Title: 40S ribosomal protein S3a (RPS3A) in Gallus gallus

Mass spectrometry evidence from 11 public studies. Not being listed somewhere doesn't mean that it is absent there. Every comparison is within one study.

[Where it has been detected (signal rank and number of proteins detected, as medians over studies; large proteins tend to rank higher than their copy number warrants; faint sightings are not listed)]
• midbrain — #49 of 5800 (1 study)
• DT40 cells — #54 of 5100 (2 studies, 31 to 76)
• chondrogenic micromass culture — #71 of 5900 (1 study)
• skeletal muscle — #42 of 1000 (1 study)
• bursa of Fabricius (Gallus gallus with Reticuloendotheliosis virus) — #100 of 5600 (1 study)
• embryonic fibroblasts — #91 of 2300 (1 study)
• liver — #160 of 3300 (2 studies, 56 to 270)
• brain — #390 of 6300 (1 study)
• breast muscle — #270 of 1300 (1 study)

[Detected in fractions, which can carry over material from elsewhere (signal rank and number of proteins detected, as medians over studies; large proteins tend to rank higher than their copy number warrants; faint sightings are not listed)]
• DT40 cells, chromatin — #150 of 4200 (1 study)
• pectoralis major muscle, sarcoplasmic reticulum — #490 of 1700 (1 study)

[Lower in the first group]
• day 6 vs day 1 of chondrogenic culture — chondrogenic micromass cultures from chicken embryonic limb bud chondroprogenitor cells — 1.6× (n=3)